Canis lupus Galectin-3-binding protein (CANT1)

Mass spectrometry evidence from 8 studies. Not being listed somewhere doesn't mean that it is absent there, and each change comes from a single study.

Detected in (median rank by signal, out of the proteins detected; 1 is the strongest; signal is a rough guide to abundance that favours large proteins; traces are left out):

• cerebrospinal fluid; no. 75 of 1000 (1 study)
• mammary tumor; no. 240 of 2000 (1 study)
• MDCK cells (Canis lupus familiaris with Influenza A virus); no. 460 of 1300 (1 study)
• SI-6 cells (Canis lupus familiaris with Influenza A virus); no. 630 of 1300 (1 study)

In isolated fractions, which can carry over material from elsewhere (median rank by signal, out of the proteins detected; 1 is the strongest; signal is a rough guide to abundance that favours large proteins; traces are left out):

• cerebrospinal fluid, SEC fraction 4; no. 7 of 1100 (1 study)
• cerebrospinal fluid, extracellular vesicles; no. 11 of 670 (2 studies, 3 to 19)
• cerebrospinal fluid, SEC fraction 5; no. 15 of 1200 (1 study)
• MDCK cells, extracellular vesicles; no. 24 of 780 (1 study)
• dog uterine stromal cells, extracellular vesicles; no. 42 of 2200 (1 study)
• cerebrospinal fluid, depleted of abundant proteins; no. 78 of 1100 (1 study)
• blood serum, depleted of abundant proteins; no. 100 of 370 (1 study)
• distal colon, mucus; no. 1000 of 3600 (1 study)

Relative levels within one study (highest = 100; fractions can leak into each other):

• fractions of cerebrospinal fluid: SEC fraction 4 100, SEC fraction 5 31, extracellular vesicles 30, depleted of abundant proteins 8, down to whole 8

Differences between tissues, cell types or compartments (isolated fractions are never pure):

• SEC fraction 3 (EV-enriched) vs intact CSF, in pooled cerebrospinal fluid from dogs: 3.2x higher (n=3)
• SEC fraction 3 vs SEC fraction 4, in pooled cerebrospinal fluid from dogs: 4.8x lower (n=3)